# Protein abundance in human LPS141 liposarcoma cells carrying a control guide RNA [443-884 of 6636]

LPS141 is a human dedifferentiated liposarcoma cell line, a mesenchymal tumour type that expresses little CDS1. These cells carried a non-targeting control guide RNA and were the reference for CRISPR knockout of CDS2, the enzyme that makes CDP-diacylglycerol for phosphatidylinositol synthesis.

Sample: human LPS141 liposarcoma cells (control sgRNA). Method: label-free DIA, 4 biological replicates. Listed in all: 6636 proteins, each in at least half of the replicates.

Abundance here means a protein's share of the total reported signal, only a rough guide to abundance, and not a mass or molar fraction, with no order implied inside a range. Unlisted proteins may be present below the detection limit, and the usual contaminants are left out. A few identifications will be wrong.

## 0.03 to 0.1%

| symbol | accession | protein |
| --- | --- | --- |
| ABCE1 | P61221 | ATP-binding cassette sub-family E member 1 |
| ACLY | P53396 | ATP-citrate synthase |
| ACP1 | P24666 | Low molecular weight phosphotyrosine protein phosphatase |
| ACTR3 | P61158 | Actin-related protein 3 |
| ADH5 | P11766 | Alcohol dehydrogenase class-3 |
| AHSA1 | O95433 | Activator of 90 kDa heat shock protein ATPase homolog 1 |
| ALYREF | Q86V81 | THO complex subunit 4 |
| ANP32B | Q92688 | Acidic leucine-rich nuclear phosphoprotein 32 family member B |
| AP2B1/AP1B1 | P63010 | AP-2 complex subunit beta |
| APEH | P13798 | Acylamino-acid-releasing enzyme |
| API5 | Q9BZZ5 | Apoptosis inhibitor 5 |
| APMAP | Q9HDC9 | Adipocyte plasma membrane-associated protein |
| ASPH | Q12797 | Aspartyl/asparaginyl beta-hydroxylase |
| ATP5F1D | P30049 | ATP synthase F(1) complex subunit delta, mitochondrial |
| BCAP31 | P51572 | B-cell receptor-associated protein 31 |
| BCLAF1 | Q9NYF8 | Bcl-2-associated transcription factor 1 |
| BUB3 | O43684 | Mitotic checkpoint protein BUB3 |
| BZW1 | Q7L1Q6 | eIF5-mimic protein 2 |
| CACYBP | Q9HB71 | Calcyclin-binding protein |
| CIRBP | Q14011 | Cold-inducible RNA-binding protein |
| CKAP4 | Q07065 | Cytoskeleton-associated protein 4 |
| CKB | P12277 | Creatine kinase B-type |
| CLIC4 | Q9Y696 | Chloride intracellular channel protein 4 |
| CNN2 | Q99439 | Calponin-2 |
| CORO1C | Q9ULV4 | Coronin-1C |
| COX4I1 | P13073 | Cytochrome c oxidase subunit 4 isoform 1, mitochondrial |
| CSRP1 | P21291 | Cysteine and glycine-rich protein 1 |
| DDB1 | Q16531 | DNA damage-binding protein 1 |
| DDX24 | Q9GZR7 | ATP-dependent RNA helicase DDX24 |
| DEK | P35659 | Protein DEK |
| DPYSL3 | Q14195 | Dihydropyrimidinase-related protein 3 |
| EFL1 | Q7Z2Z2 | Elongation factor-like GTPase 1 |
| EFTUD2 | Q15029 | 116 kDa U5 small nuclear ribonucleoprotein component |
| EIF2S1 | P05198 | Eukaryotic translation initiation factor 2 subunit 1 |
| EIF3G | O75821 | Eukaryotic translation initiation factor 3 subunit G |
| EIF4G1 | Q04637 | Eukaryotic translation initiation factor 4 gamma 1 |
| ELOB | Q15370 | Elongin-B |
| EMG1 | Q92979 | Ribosomal RNA small subunit methyltransferase NEP1 |
| FDPS | P14324 | Farnesyl pyrophosphate synthase |
| FEN1 | P39748 | Flap endonuclease 1 |
| FTH1 | P02794 | Ferritin heavy chain |
| FXR1/FXR2/FMR1 | P51114 | RNA-binding protein FXR1 |
| GALNT2 | Q10471 | Polypeptide N-acetylgalactosaminyltransferase 2 |
| GMPS | P49915 | GMP synthase [glutamine-hydrolyzing] |
| HEXB | P07686 | Beta-hexosaminidase subunit beta |
| HP1BP3 | Q5SSJ5 | Heterochromatin protein 1-binding protein 3 |
| HSPH1 | Q92598 | Heat shock protein 105 kDa |
| HYOU1 | Q9Y4L1 | Hypoxia up-regulated protein 1 |
| IDH3A | P50213 | Isocitrate dehydrogenase [NAD] subunit alpha, mitochondrial |
| IKBIP | Q70UQ0 | Inhibitor of nuclear factor kappa-B kinase-interacting protein |
| LAMP1 | P11279 | Lysosome-associated membrane glycoprotein 1 |
| MARCKSL1 | P49006 | MARCKS-related protein |
| MT-CO2 | P00403 | Cytochrome c oxidase subunit 2 |
| MVP | Q14764 | Major vault protein |
| NACC1 | Q96RE7 | Nucleus accumbens-associated protein 1 |
| NOP58 | Q9Y2X3 | Nucleolar protein 58 |
| PDIA4 | P13667 | Protein disulfide-isomerase A4 |
| PFDN2 | Q9UHV9 | Prefoldin subunit 2 |
| PIAS4 | Q8N2W9 | E3 SUMO-protein ligase PIAS4 |
| PITHD1 | Q9GZP4 | PITH domain-containing protein 1 |
| PLOD1 | Q02809 | Procollagen-lysine,2-oxoglutarate 5-dioxygenase 1 |
| PNP | P00491 | Purine nucleoside phosphorylase |
| PPA2 | Q9H2U2 | Inorganic pyrophosphatase 2, mitochondrial |
| PSMA3 | P25788 | Proteasome subunit alpha type-3 |
| PSMB7 | Q99436 | Proteasome subunit beta type-7 |
| PSMC5 | P62195 | 26S proteasome regulatory subunit 8 |
| PSMD2 | Q13200 | 26S proteasome non-ATPase regulatory subunit 2 |
| RAC2/RAC3/RAC1 | P15153 | Ras-related C3 botulinum toxin substrate 2 |
| RAD23A/RAD23B | P54725 | UV excision repair protein RAD23 homolog A |
| RARS1 | P54136 | Arginine--tRNA ligase, cytoplasmic |
| RPL37 | P61927 | Large ribosomal subunit protein eL37 |
| RPN2 | P04844 | Dolichyl-diphosphooligosaccharide--protein glycosyltransferase subunit 2 |
| RPS27L | Q71UM5 | Ribosomal protein eS27-like |
| RSL1D1 | O76021 | Ribosomal L1 domain-containing protein 1 |
| RTCB | Q9Y3I0 | RNA-splicing ligase RtcB homolog |
| SCP2 | P22307 | Sterol carrier protein 2 |
| SEC61B | P60468 | Protein transport protein Sec61 subunit beta |
| SEPTIN7 | Q16181 | Septin-7 |
| SERPINB6 | P35237 | Serpin B6 |
| SF3B3 | Q15393 | Splicing factor 3B subunit 3 |
| SFXN1 | Q9H9B4 | Sideroflexin-1 |
| SND1 | Q7KZF4 | Staphylococcal nuclease domain-containing protein 1 |
| SNRNP70 | P08621 | U1 small nuclear ribonucleoprotein 70 kDa |
| SNRPA1 | P09661 | U2 small nuclear ribonucleoprotein A' |
| SNU13 | P55769 | NHP2-like protein 1 |
| SPTAN1 | Q13813 | Spectrin alpha chain, non-erythrocytic 1 |
| SPTBN1 | Q01082 | Spectrin beta chain, non-erythrocytic 1 |
| SSRP1 | Q08945 | FACT complex subunit SSRP1 |
| TAF15 | Q92804 | TATA-binding protein-associated factor 2N |
| THY1 | P04216 | Thy-1 membrane glycoprotein |
| TMX1 | Q9H3N1 | Thioredoxin-related transmembrane protein 1 |
| TRAP1 | Q12931 | Heat shock protein 75 kDa, mitochondrial |
| TRIM28 | Q13263 | Transcription intermediary factor 1-beta |
| TXNDC17 | Q9BRA2 | Thioredoxin domain-containing protein 17 |
| UGP2 | Q16851 | UTP--glucose-1-phosphate uridylyltransferase |
| VARS1 | P26640 | Valine--tRNA ligase |
| WDR1 | O75083 | WD repeat-containing protein 1 |
| YBX3/YBX1/YBX2 | P16989 | Y-box-binding protein 3 |

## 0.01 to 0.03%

| gene | accession | description |
| --- | --- | --- |
| AARS1 | P49588 | Alanine--tRNA ligase, cytoplasmic |
| ABCB7 | O75027 | Iron-sulfur clusters transporter ABCB7, mitochondrial |
| ABHD14B | Q96IU4 | Putative protein-lysine deacylase ABHD14B |
| ACADVL | P49748 | Very long-chain specific acyl-CoA dehydrogenase, mitochondrial |
| ACO2 | Q99798 | Aconitate hydratase, mitochondrial |
| ADRM1 | Q16186 | Proteasomal ubiquitin receptor ADRM1 |
| AHCTF1 | Q8WYP5 | Protein ELYS |
| AHNAK2 | Q8IVF2 | Protein AHNAK2 |
| AIMP1 | Q12904 | Aminoacyl tRNA synthase complex-interacting multifunctional protein 1 |
| AK2 | P54819 | Adenylate kinase 2, mitochondrial |
| AKR1A1 | P14550 | Aldo-keto reductase family 1 member A1 |
| AKR1B1 | P15121 | Aldo-keto reductase family 1 member B1 |
| AKR7A2 | O43488 | Aflatoxin B1 aldehyde reductase member 2 |
| ALCAM | Q13740 | CD166 antigen |
| ALDH7A1 | P49419 | Alpha-aminoadipic semialdehyde dehydrogenase |
| ANP32E | Q9BTT0 | Acidic leucine-rich nuclear phosphoprotein 32 family member E |
| AP2M1 | Q96CW1 | AP-2 complex subunit mu |
| AP2S1 | P53680 | AP-2 complex subunit sigma |
| APEX1 | P27695 | DNA repair nuclease/redox regulator APEX1 |
| ARCN1 | P48444 | Coatomer subunit delta |
| ARHGEF2 | Q92974 | Rho guanine nucleotide exchange factor 2 |
| ARPC2 | O15144 | Actin-related protein 2/3 complex subunit 2 |
| ARPC3 | O15145 | Actin-related protein 2/3 complex subunit 3 |
| ARPC5 | O15511 | Actin-related protein 2/3 complex subunit 5 |
| ATIC | P31939 | Bifunctional purine biosynthesis protein ATIC |
| ATP1B1 | P05026 | Sodium/potassium-transporting ATPase subunit beta-1 |
| ATP1B3 | P54709 | Sodium/potassium-transporting ATPase subunit beta-3 |
| ATP2A2 | P16615 | Sarcoplasmic/endoplasmic reticulum calcium ATPase 2 |
| ATP5MC1/ATP5MC3/ATP5MC2 | P05496 | ATP synthase F(0) complex subunit C1, mitochondrial |
| ATP5PB | P24539 | ATP synthase peripheral stalk subunit b, mitochondrial |
| ATP5PD | O75947 | ATP synthase peripheral stalk subunit d, mitochondrial |
| ATP5PO | P48047 | ATP synthase peripheral stalk subunit OSCP, mitochondrial |
| ATP6V1A | P38606 | V-type proton ATPase catalytic subunit A |
| ATP6V1B2 | P21281 | V-type proton ATPase subunit B, brain isoform |
| BAX | Q07812 | Apoptosis regulator BAX |
| BCAM | P50895 | Basal cell adhesion molecule |
| BCAT1 | P54687 | Branched-chain-amino-acid aminotransferase, cytosolic |
| BTF3 | P20290 | Transcription factor BTF3 |
| C1QBP | Q07021 | Complement component 1 Q subcomponent-binding protein, mitochondrial |
| CALB2 | P22676 | Calretinin |
| CALD1 | Q05682 | Caldesmon |
| CAND1 | Q86VP6 | Cullin-associated NEDD8-dissociated protein 1 |
| CAPN1 | P07384 | Calpain-1 catalytic subunit |
| CAPN2 | P17655 | Calpain-2 catalytic subunit |
| CAPRIN1 | Q14444 | Caprin-1 |
| CARHSP1 | Q9Y2V2 | Calcium-regulated heat-stable protein 1 |
| CAV1 | Q03135 | Caveolin-1 |
| CAVIN1 | Q6NZI2 | Caveolae-associated protein 1 |
| CBX1 | P83916 | Chromobox protein homolog 1 |
| CBX3 | Q13185 | Chromobox protein homolog 3 |
| CCDC33 | Q8N5R6 | Coiled-coil domain-containing protein 33 |
| CCDC71 | Q8IV32 | Coiled-coil domain-containing protein 71 |
| CD47 | Q08722 | Leukocyte surface antigen CD47 |
| CD9 | P21926 | CD9 antigen |
| CDC37 | Q16543 | Hsp90 co-chaperone Cdc37 |
| CDK1 | P06493 | Cyclin-dependent kinase 1 |
| CDV3 | Q9UKY7 | Protein CDV3 homolog |
| CFL2 | Q9Y281 | Cofilin-2 |
| CHMP4B | Q9H444 | Charged multivesicular body protein 4b |
| CLASP2 | O75122 | CLIP-associating protein 2 |
| CNBP | P62633 | CCHC-type zinc finger nucleic acid binding protein |
| CNTNAP4 | Q9C0A0 | Contactin-associated protein-like 4 |
| COLGALT1 | Q8NBJ5 | Procollagen galactosyltransferase 1 |
| COMT | P21964 | Catechol O-methyltransferase |
| COPA | P53621 | Coatomer subunit alpha |
| COPB1 | P53618 | Coatomer subunit beta |
| COPB2 | P35606 | Coatomer subunit beta' |
| COPE | O14579 | Coatomer subunit epsilon |
| COPG1 | Q9Y678 | Coatomer subunit gamma-1 |
| COPZ1 | P61923 | Coatomer subunit zeta-1 |
| CORO1B | Q9BR76 | Coronin-1B |
| COX5B | P10606 | Cytochrome c oxidase subunit 5B, mitochondrial |
| COX6C | P09669 | Cytochrome c oxidase subunit 6C |
| CRYZ | Q08257 | Quinone oxidoreductase |
| CSDE1 | O75534 | Cold shock domain-containing protein E1 |
| CTNNA1 | P35221 | Catenin alpha-1 |
| CTSD | P07339 | Cathepsin D |
| CYCS | P99999 | Cytochrome c |
| CZIB | Q9NWV4 | CXXC motif containing zinc binding protein |
| DAD1 | P61803 | Dolichyl-diphosphooligosaccharide--protein glycosyltransferase subunit DAD1 |
| DARS1 | P14868 | Aspartate--tRNA ligase, cytoplasmic |
| DAZAP1 | Q96EP5 | DAZ-associated protein 1 |
| DBN1 | Q16643 | Drebrin |
| DCTN1 | Q14203 | Dynactin subunit 1 |
| DDTL/DDT | A6NHG4 | D-dopachrome decarboxylase-like protein |
| DDX1 | Q92499 | ATP-dependent RNA helicase DDX1 |
| DDX17 | Q92841 | Probable ATP-dependent RNA helicase DDX17 |
| DDX21 | Q9NR30 | Nucleolar RNA helicase 2 |
| DDX39A | O00148 | ATP-dependent RNA helicase DDX39A |
| DHX15 | O43143 | ATP-dependent RNA helicase DHX15 |
| DLST | P36957 | Dihydrolipoyllysine-residue succinyltransferase component of 2-oxoglutarate dehydrogenase complex, mitochondrial |
| DMAP1 | Q9NPF5 | DNA methyltransferase 1-associated protein 1 |
| DNAJA2 | O60884 | DnaJ homolog subfamily A member 2 |
| DNAJB1 | P25685 | DnaJ homolog subfamily B member 1 |
| DNAJC8 | O75937 | DnaJ homolog subfamily C member 8 |
| DNM2/DNM1 | P50570 | Dynamin-2 |
| DNPEP | Q9ULA0 | Aspartyl aminopeptidase |
| DPP3 | Q9NY33 | Dipeptidyl peptidase 3 |
| DRAP1 | Q14919 | Dr1-associated corepressor |
| DUT | P33316 | Deoxyuridine 5'-triphosphate nucleotidohydrolase, mitochondrial |
| DYNC1I2 | Q13409 | Cytoplasmic dynein 1 intermediate chain 2 |
| DYNC1LI1 | Q9Y6G9 | Cytoplasmic dynein 1 light intermediate chain 1 |
| EBNA1BP2 | Q99848 | Probable rRNA-processing protein EBP2 |
| ECH1 | Q13011 | Delta(3,5)-Delta(2,4)-dienoyl-CoA isomerase, mitochondrial |
| EFHD2 | Q96C19 | EF-hand domain-containing protein D2 |
| EIF2S3 | P41091 | Eukaryotic translation initiation factor 2 subunit 3 |
| EIF3A | Q14152 | Eukaryotic translation initiation factor 3 subunit A |
| EIF3B | P55884 | Eukaryotic translation initiation factor 3 subunit B |
| EIF3C | Q99613 | Eukaryotic translation initiation factor 3 subunit C |
| EIF3D | O15371 | Eukaryotic translation initiation factor 3 subunit D |
| EIF3E | P60228 | Eukaryotic translation initiation factor 3 subunit E |
| EIF3F | O00303 | Eukaryotic translation initiation factor 3 subunit F |
| EIF3H | O15372 | Eukaryotic translation initiation factor 3 subunit H |
| EIF3I | Q13347 | Eukaryotic translation initiation factor 3 subunit I |
| EIF3L | Q9Y262 | Eukaryotic translation initiation factor 3 subunit L |
| EIF4A2 | Q14240 | Eukaryotic initiation factor 4A-II |
| EIF4G2 | P78344 | Eukaryotic translation initiation factor 4 gamma 2 |
| EIF4G3/EIF4G1 | O43432 | Eukaryotic translation initiation factor 4 gamma 3 |
| EIF4H | Q15056 | Eukaryotic translation initiation factor 4H |
| EIF5 | P55010 | Eukaryotic translation initiation factor 5 |
| EMD | P50402 | Emerin |
| ENO2 | P09104 | Gamma-enolase |
| EPB41L2 | O43491 | Band 4.1-like protein 2 |
| EPRS1 | P07814 | Bifunctional glutamate/proline--tRNA ligase |
| ERCC6L | Q2NKX8 | DNA excision repair protein ERCC-6-like |
| ERO1A | Q96HE7 | ERO1-like protein alpha |
| ERP29 | P30040 | Endoplasmic reticulum resident protein 29 |
| ETF1 | P62495 | Eukaryotic peptide chain release factor subunit 1 |
| EVI5L | Q96CN4 | EVI5-like protein |
| EXOSC7 | Q15024 | Exosome complex component RRP42 |
| FCF1 | Q9Y324 | rRNA-processing protein FCF1 homolog |
| FH | P07954 | Fumarate hydratase, mitochondrial |
| FHL1 | Q13642 | Four and a half LIM domains protein 1 |
| FHL2 | Q14192 | Four and a half LIM domains protein 2 |
| FKBP3 | Q00688 | Peptidyl-prolyl cis-trans isomerase FKBP3 |
| FLNC | Q14315 | Filamin-C |
| FUBP1 | Q96AE4 | Far upstream element-binding protein 1 |
| GART | P22102 | Trifunctional purine biosynthetic protein adenosine-3 |
| GCLM | P48507 | Glutamate--cysteine ligase regulatory subunit |
| GFPT1 | Q06210 | Glutamine--fructose-6-phosphate aminotransferase [isomerizing] 1 |
| GGH | Q92820 | Gamma-glutamyl hydrolase |
| GLO1 | Q04760 | Lactoylglutathione lyase |
| GLRX3 | O76003 | Glutaredoxin-3 |
| GLS2 | Q9UI32 | Glutaminase liver isoform, mitochondrial |
| GLUD1 | P00367 | Glutamate dehydrogenase 1, mitochondrial |
| GNAI3 | P08754 | Guanine nucleotide-binding protein G(i) subunit alpha-3 |
| GNAS | P63092 | Guanine nucleotide-binding protein G(s) subunit alpha isoforms short |
| GNB2 | P62879 | Guanine nucleotide-binding protein G(I)/G(S)/G(T) subunit beta-2 |
| GOT1 | P17174 | Aspartate aminotransferase, cytoplasmic |
| GPX1 | P07203 | Glutathione peroxidase 1 |
| GRB2 | P62993 | Growth factor receptor-bound protein 2 |
| H1-3 | P16402 | Histone H1.3 |
| H2AC7 | P20671 | Histone H2A type 1-D |
| HACD3 | Q9P035 | Very-long-chain (3R)-3-hydroxyacyl-CoA dehydratase 3 |
| HADH | Q16836 | Hydroxyacyl-coenzyme A dehydrogenase, mitochondrial |
| HADHA | P40939 | Trifunctional enzyme subunit alpha, mitochondrial |
| HADHB | P55084 | Trifunctional enzyme subunit beta, mitochondrial |
| HAT1 | O14929 | Histone acetyltransferase type B catalytic subunit |
| HDGFL2 | Q7Z4V5 | Hepatoma-derived growth factor-related protein 2 |
| HDLBP | Q00341 | Vigilin |
| HK1 | P19367 | Hexokinase-1 |
| HNRNPUL1 | Q9BUJ2 | Heterogeneous nuclear ribonucleoprotein U-like protein 1 |
| HNRNPUL2 | Q1KMD3 | Heterogeneous nuclear ribonucleoprotein U-like protein 2 |
| HSD17B12 | Q53GQ0 | Very-long-chain 3-oxoacyl-CoA reductase |
| IGF2BP1 | Q9NZI8 | Insulin-like growth factor 2 mRNA-binding protein 1 |
| IGF2BP2 | Q9Y6M1 | Insulin-like growth factor 2 mRNA-binding protein 2 |
| IMMT | Q16891 | MICOS complex subunit MIC60 |
| IMPA1 | P29218 | Inositol monophosphatase 1 |
| ITGA2 | P17301 | Integrin alpha-2 |
| ITGA5 | P08648 | Integrin alpha-5 |
| KANK2 | Q63ZY3 | KN motif and ankyrin repeat domain-containing protein 2 |
| KARS1 | Q15046 | Lysine--tRNA ligase |
| KIF5B | P33176 | Kinesin-1 heavy chain |
| KPNA6 | O60684 | Importin subunit alpha-7 |
| LARS1 | Q9P2J5 | Leucine--tRNA ligase, cytoplasmic |
| LIMA1 | Q9UHB6 | LIM domain and actin-binding protein 1 |
| LMAN1 | P49257 | Protein ERGIC-53 |
| LRPPRC | P42704 | Leucine-rich PPR motif-containing protein, mitochondrial |
| MACF1 | Q9UPN3 | Microtubule-actin cross-linking factor 1, isoforms 1/2/3/4/5 |
| MAGEB2 | O15479 | Melanoma-associated antigen B2 |
| MANF | P55145 | Mesencephalic astrocyte-derived neurotrophic factor |
| MAP1B | P46821 | Microtubule-associated protein 1B |
| MAPRE1 | Q15691 | Microtubule-associated protein RP/EB family member 1 |
| MAT2A | P31153 | S-adenosylmethionine synthase isoform type-2 |
| MCM2 | P49736 | DNA replication licensing factor MCM2 |
| MCM5 | P33992 | DNA replication licensing factor MCM5 |
| MCM6 | Q14566 | DNA replication licensing factor MCM6 |
| MCM7 | P33993 | DNA replication licensing factor MCM7 |
| MCTS1 | Q9ULC4 | Malignant T-cell-amplified sequence 1 |
| MDM4 | O15151 | Protein Mdm4 |
| MGST2 | Q99735 | Microsomal glutathione S-transferase 2 |
| MRPL12 | P52815 | Large ribosomal subunit protein bL12m |
| MYH14 | Q7Z406 | Myosin-14 |
| MYH3/MYH9/MYH10/… | P11055 | Myosin-3 |
| MYOF | Q9NZM1 | Myoferlin |
| NANS | Q9NR45 | N-acetylneuraminate-9-phosphate synthase |
| NAP1L4 | Q99733 | Nucleosome assembly protein 1-like 4 |
| NARS1 | O43776 | Asparagine--tRNA ligase, cytoplasmic |
| NBN | O60934 | Nibrin |
| NDUFS1 | P28331 | NADH-ubiquinone oxidoreductase 75 kDa subunit, mitochondrial |
| NFRKB | Q6P4R8 | Nuclear factor related to kappa-B-binding protein |
| NHERF1 | O14745 | Na(+)/H(+) exchange regulatory cofactor NHE-RF1 |
| NMT1 | P30419 | Glycylpeptide N-tetradecanoyltransferase 1 |
| NNMT | P40261 | Nicotinamide N-methyltransferase |
| NOP2 | P46087 | 28S rRNA (cytosine(4447)-C(5))-methyltransferase |
| NOP56 | O00567 | Nucleolar protein 56 |
| NPEPPS | P55786 | Puromycin-sensitive aminopeptidase |
| NPLOC4 | Q8TAT6 | Nuclear protein localization protein 4 homolog |
| NSF | P46459 | Vesicle-fusing ATPase |
| NUMA1 | Q14980 | Nuclear mitotic apparatus protein 1 |
| NUP93 | Q8N1F7 | Nuclear pore complex protein Nup93 |
| OAT | P04181 | Ornithine aminotransferase, mitochondrial |
| OLA1 | Q9NTK5 | Obg-like ATPase 1 |
| PABPN1 | Q86U42 | Polyadenylate-binding protein 2 |
| PAPSS2 | O95340 | Bifunctional 3'-phosphoadenosine 5'-phosphosulfate synthase 2 |
| PCNX4 | Q63HM2 | Pecanex-like protein 4 |
| PDHB | P11177 | Pyruvate dehydrogenase E1 component subunit beta, mitochondrial |
| PDLIM5 | Q96HC4 | PDZ and LIM domain protein 5 |
| PFDN5 | Q99471 | Prefoldin subunit 5 |
| PFDN6 | O15212 | Prefoldin subunit 6 |
| PFN2 | P35080 | Profilin-2 |
| PGLS | O95336 | 6-phosphogluconolactonase |
| PHYKPL | Q8IUZ5 | 5-phosphohydroxy-L-lysine phospho-lyase |
| PPA1 | Q15181 | Inorganic pyrophosphatase |
| PPM1G | O15355 | Protein phosphatase 1G |
| PPP1CA | P62136 | Serine/threonine-protein phosphatase PP1-alpha catalytic subunit |
| PPP1CB | P62140 | Serine/threonine-protein phosphatase PP1-beta catalytic subunit |
| PPP3CB/PPP3CA | P16298 | Serine/threonine-protein phosphatase 2B catalytic subunit beta isoform |
| PRKAR1A | P10644 | cAMP-dependent protein kinase type I-alpha regulatory subunit |
| PRMT1 | Q99873 | Protein arginine N-methyltransferase 1 |
| PRMT5 | O14744 | Protein arginine N-methyltransferase 5 |
| PRPS1 | P60891 | Ribose-phosphate pyrophosphokinase 1 |
| PRPS2/PRPS1 | P11908 | Ribose-phosphate pyrophosphokinase 2 |
| PSAT1 | Q9Y617 | Phosphoserine aminotransferase |
| PSMA2 | P25787 | Proteasome subunit alpha type-2 |
| PSMB5 | P28074 | Proteasome subunit beta type-5 |
| PSMC2 | P35998 | 26S proteasome regulatory subunit 7 |
| PSMC3 | P17980 | 26S proteasome regulatory subunit 6A |
| PSMC4 | P43686 | 26S proteasome regulatory subunit 6B |
| PSMD1 | Q99460 | 26S proteasome non-ATPase regulatory subunit 1 |
| PSMD11 | O00231 | 26S proteasome non-ATPase regulatory subunit 11 |
| PSMD12 | O00232 | 26S proteasome non-ATPase regulatory subunit 12 |
| PSMD14 | O00487 | 26S proteasome non-ATPase regulatory subunit 14 |
| PSMD3 | O43242 | 26S proteasome non-ATPase regulatory subunit 3 |
| PSMD7 | P51665 | 26S proteasome non-ATPase regulatory subunit 7 |
| PSMD8 | P48556 | 26S proteasome non-ATPase regulatory subunit 8 |
| PSME1 | Q06323 | Proteasome activator complex subunit 1 |
| PTBP2 | Q9UKA9 | Polypyrimidine tract-binding protein 2 |
| PUF60 | Q9UHX1 | Poly(U)-binding-splicing factor PUF60 |
| PYCR1/PYCR2 | P32322 | Pyrroline-5-carboxylate reductase 1, mitochondrial |
| QARS1 | P47897 | Glutamine--tRNA ligase |
| RAB10 | P61026 | Ras-related protein Rab-10 |
| RAB11B | Q15907 | Ras-related protein Rab-11B |
| RAB14 | P61106 | Ras-related protein Rab-14 |
| RAB5C | P51148 | Ras-related protein Rab-5C |
| RABGAP1 | Q9Y3P9 | Rab GTPase-activating protein 1 |
| RAD23B | P54727 | UV excision repair protein RAD23 homolog B |
| RALY | Q9UKM9 | RNA-binding protein Raly |
| RANGAP1 | P46060 | Ran GTPase-activating protein 1 |
| RBM39 | Q14498 | RNA-binding protein 39 |
| RCC1 | P18754 | Regulator of chromosome condensation |
| RCN1 | Q15293 | Reticulocalbin-1 |
| RCN2 | Q14257 | Reticulocalbin-2 |
| RECQL | P46063 | ATP-dependent DNA helicase Q1 |
| REEP5 | Q00765 | Receptor expression-enhancing protein 5 |
| RHOC | P08134 | Rho-related GTP-binding protein RhoC |
| RNH1 | P13489 | Ribonuclease inhibitor |
| RNPEP | Q9H4A4 | Aminopeptidase B |
| RPL39/RPL39P5 | P62891 | Large ribosomal subunit protein eL39 |
| RPS24 | P62847 | Small ribosomal subunit protein eS24 |
| RRBP1 | Q9P2E9 | Ribosome-binding protein 1 |
| RTCA | O00442 | RNA 3'-terminal phosphate cyclase |
| RTN3 | O95197 | Reticulon-3 |
| RTRAF | Q9Y224 | RNA transcription, translation and transport factor protein |
| SAP18 | O00422 | Histone deacetylase complex subunit SAP18 |
| SARNP | P82979 | SAP domain-containing ribonucleoprotein |
| SBDS | Q9Y3A5 | Ribosome maturation protein SBDS |
| SEC61A1 | P61619 | Protein transport protein Sec61 subunit alpha isoform 1 |
| SERPINH1 | P50454 | Serpin H1 |
| SF3A2 | Q15428 | Splicing factor 3A subunit 2 |
| SF3A3 | Q12874 | Splicing factor 3A subunit 3 |
| SF3B2 | Q13435 | Splicing factor 3B subunit 2 |
| SGTA | O43765 | Small glutamine-rich tetratricopeptide repeat-containing protein alpha |
| SH3BGRL | O75368 | Adapter SH3BGRL |
| SKP1 | P63208 | S-phase kinase-associated protein 1 |
| SLC1A5 | Q15758 | Neutral amino acid transporter B(0) |
| SLC25A24 | Q6NUK1 | Mitochondrial adenyl nucleotide antiporter SLC25A24 |
| SLC25A6 | P12236 | ADP/ATP translocase 3 |
| SLC2A1 | P11166 | Solute carrier family 2, facilitated glucose transporter member 1 |
| SLC2A3 | P11169 | Solute carrier family 2, facilitated glucose transporter member 3 |
| SLC7A5 | Q01650 | Large neutral amino acids transporter small subunit 1 |
| SMCHD1 | A6NHR9 | Structural maintenance of chromosomes flexible hinge domain-containing protein 1 |
| SMS | P52788 | Spermine synthase |
| SNAP23 | O00161 | Synaptosomal-associated protein 23 |
| SNRPD3 | P62318 | Small nuclear ribonucleoprotein Sm D3 |
| SORD | Q00796 | Sorbitol dehydrogenase |
| SRM | P19623 | Spermidine synthase |
| SRP14 | P37108 | Signal recognition particle 14 kDa protein |
| SRRM2 | Q9UQ35 | Serine/arginine repetitive matrix protein 2 |
| SRSF10 | O75494 | Serine/arginine-rich splicing factor 10 |
| SSB | P05455 | Lupus La protein |
| SSR1 | P43307 | Translocon-associated protein subunit alpha |
| STT3A | P46977 | Dolichyl-diphosphooligosaccharide--protein glycosyltransferase subunit STT3A |
| STXBP5 | Q5T5C0 | Syntaxin-binding protein 5 |
| SUB1 | P53999 | Activated RNA polymerase II transcriptional coactivator p15 |
| SUCLG1 | P53597 | Succinate--CoA ligase [ADP/GDP-forming] subunit alpha, mitochondrial |
| SUMO1 | P63165 | Small ubiquitin-related modifier 1 |
| SUPT16H | Q9Y5B9 | FACT complex subunit SPT16 |
| TARDBP | Q13148 | TAR DNA-binding protein 43 |
| TARS1 | P26639 | Threonine--tRNA ligase 1, cytoplasmic |
| TCEA1 | P23193 | Transcription elongation factor A protein 1 |
| TFG | Q92734 | Protein TFG |
| THRAP3 | Q9Y2W1 | Thyroid hormone receptor-associated protein 3 |
| TLN1 | Q9Y490 | Talin-1 |
| TM9SF2 | Q99805 | Transmembrane 9 superfamily member 2 |
| TMED10 | P49755 | Transmembrane emp24 domain-containing protein 10 |
| TNPO1 | Q92973 | Transportin-1 |
| TOP1 | P11387 | DNA topoisomerase 1 |
| TPM2 | P07951 | Tropomyosin beta chain |
| TPR | P12270 | Nucleoprotein TPR |
| TRA2B | P62995 | Transformer-2 protein homolog beta |
| TRIR | Q9BQ61 | Telomerase RNA component interacting RNase |
| TRMT112 | Q9UI30 | Multifunctional methyltransferase subunit TRM112-like protein |
| TSPAN31 | Q12999 | Tetraspanin-31 |
| TUT4 | Q5TAX3 | Terminal uridylyltransferase 4 |
| TXNDC12 | O95881 | Thioredoxin domain-containing protein 12 |
| TXNRD1 | Q16881 | Thioredoxin reductase 1, cytoplasmic |
| TYMS | P04818 | Thymidylate synthase |
| UBA2 | Q9UBT2 | SUMO-activating enzyme subunit 2 |
| UBE2E1/UBE2E3/UBE2E2 | P51965 | Ubiquitin-conjugating enzyme E2 E1 |
| UBE2K | P61086 | Ubiquitin-conjugating enzyme E2 K |
| UBE2L3 | P68036 | Ubiquitin-conjugating enzyme E2 L3 |
| UBE2M | P61081 | NEDD8-conjugating enzyme Ubc12 |
| UBE2V2 | Q15819 | Ubiquitin-conjugating enzyme E2 variant 2 |
| UFD1 | Q92890 | Ubiquitin recognition factor in ER-associated degradation protein 1 |
| UQCRC1 | P31930 | Cytochrome b-c1 complex subunit 1, mitochondrial |
| UQCRC2 | P22695 | Cytochrome b-c1 complex subunit 2, mitochondrial |
| UQCRFS1 | P47985 | Cytochrome b-c1 complex subunit Rieske, mitochondrial |
| USE1 | Q9NZ43 | Vesicle transport protein USE1 |
| UTP20 | O75691 | Small subunit processome component 20 homolog |
| VASP | P50552 | Vasodilator-stimulated phosphoprotein |
| WARS1 | P23381 | Tryptophan--tRNA ligase, cytoplasmic |
| WBP2 | Q969T9 | WW domain-binding protein 2 |
| XPO1 | O14980 | Exportin-1 |